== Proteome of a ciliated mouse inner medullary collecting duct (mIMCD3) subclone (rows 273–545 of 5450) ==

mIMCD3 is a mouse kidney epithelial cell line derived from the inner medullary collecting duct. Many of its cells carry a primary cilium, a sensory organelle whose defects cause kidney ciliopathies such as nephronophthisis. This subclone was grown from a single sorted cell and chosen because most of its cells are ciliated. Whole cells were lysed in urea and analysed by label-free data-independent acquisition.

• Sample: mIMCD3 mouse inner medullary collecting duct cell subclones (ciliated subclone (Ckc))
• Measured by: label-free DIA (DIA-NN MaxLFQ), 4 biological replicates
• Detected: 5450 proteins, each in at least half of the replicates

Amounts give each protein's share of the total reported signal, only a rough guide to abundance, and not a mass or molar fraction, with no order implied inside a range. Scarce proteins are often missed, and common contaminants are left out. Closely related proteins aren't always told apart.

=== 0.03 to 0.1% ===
• Aars1
• Acaa1a
• Acads
• Acly
• Acot2
• Actg2
• Actn1
• Actr1a
• Actr3
• Ahcyl1
• Akr1b1
• Anp32e
• Anxa4
• Ap2b1
• Ap2s1
• Api5
• Arf2
• Arhgdia
• Arpc1b
• Arpc2
• Arpc3
• Arpc4
• Arpc5
• Arpc5l
• Asns
• Atic
• Atp5f1c
• Atp5if1
• Atp5po
• Bag6
• Bclaf1
• Bsg
• Btf3
• Bub3
• Capg
• Caprin1
• Capza1
• Capzb
• Cbx1
• Cbx5
• Ccn1
• Cdk1
• Celf1
• Chchd2
• Chchd3
• Cnn3
• Copg2
• Coro1b
• Coro1c
• Cox4i1
• Cox6b1
• Cox6c
• Cpsf6
• Cse1l
• Csnk2a1
• Csnk2b
• Cstb
• Cstf2
• Ctnnb1
• Ctnnd1
• Dars1
• Dbn1
• Ddb1
• Ddost
• Ddx17
• Ddx39b
• Ddx3x
• Ddx6
• Dhx15
• Dhx9
• Dkc1
• Dlst
• Dnaja2
• Dpysl2
• Dynll1
• Eci1
• Eftud2
• Eif2s1
• Eif2s3x
• Eif3a
• Eif3b
• Eif3c
• Eif3e
• Eif3i
• Eif4e
• Eif4g1
• Eif4h
• Elavl1
• Eloc
• Enah
• Eno1
• Erp29
• Etfa
• Etfb
• Fabp5
• Fasn
• Fh
• Fhl2
• Fkbp10
• Flnc
• Fn1
• Fubp1
• G3bp1
• Gars1
• Gdi2
• Gemin5
• Get3
• Gfm1
• Gls
• Glud1
• Got1
• Grpel1
• Gsn
• Gspt1
• Gsto1
• H3-5/H3-3a
• Hadhb
• Hdac1
• Hdgf
• Hmgb2
• Hnrnpa0
• Hsd17b4
• Hspa4
• Hsph1
• Hyou1
• Iars1
• Idh3a
• Igf2bp2
• Ilf2
• Impdh2
• Lad1
• Lamp1
• Lap3
• Lasp1
• Lgmn
• Lrpprc
• Lsm3
• Lsm7
• Macroh2a1
• Magoh/Magohb
• Mapk1
• Marcksl1
• Matr3
• Mcm3
• Mcm4
• Mcm6
• Mdh1
• Me2
• Mix23
• Mme
• Mtco2
• Mthfd1
• Mthfd1l
• Myo1c
• Nasp
• Nes
• Nipsnap1
• Nup93
• Nutf2
• Oat
• Ogdh
• Otub1
• Oxct1
• Paics
• Pdhb
• Pdia4
• Pebp1
• Pmpca
• Ppa1
• Ppp1cb
• Psma2
• Psma4
• Psma5
• Psma6
• Psma7
• Psmb4
• Psmc1
• Psmc2
• Psmd11
• Psmd13
• Psmd14
• Psme1
• Pspc1
• Psph
• Ptma
• Pycr2
• Rab1a
• Rab6a
• Rab7a
• Rac3/Rac1
• Rala
• Raly
• Rangap1
• Rars1
• Rbm14
• Rbm39
• Rbmxl1
• Rcc2
• Rfc4
• Rhoa
• Rpl10a
• Rpl19
• Rpl21
• Rpl23a
• Rpl24
• Rpl26
• Rpl28
• Rpl29
• Rpl32
• Rpl37
• Rpl37a
• Rpl38
• Rps15a
• Rps19
• Rps27a
• Rps7
• Rtcb
• Ruvbl1
• S100a10
• Sap18
• Sar1a
• Sarnp
• Sars1
• Scin
• Septin2
• Sf3b3
• Sf3b6
• Slc3a2
• Smc3
• Smu1
• Snrpa1
• Snrpg
• Son
• Sptan1
• Sptbn1
• Srrm2
• Srrt
• Srsf5
• Srsf9
• St13
• Stmn1
• Stoml2
• Sucla2
• Suclg1
• Supt16h
• Supt6h
• Tars1
• Tcof1
• Thbs1
• Tia1
• Timm13
• Timm9
• Tmod3
• Tmpo
• Tpm4
• Tuba4a
• Tubb4b
• Tubb6
• Txnl1
• U2af2
• Uba1
• Ube2i
• Ube2n
• Ube2v2
• Uchl1
• Uqcrb
• Uqcrc2
• Uqcrq
• Uso1
• Usp14
• Vcl
• Vdac2
• Ywhah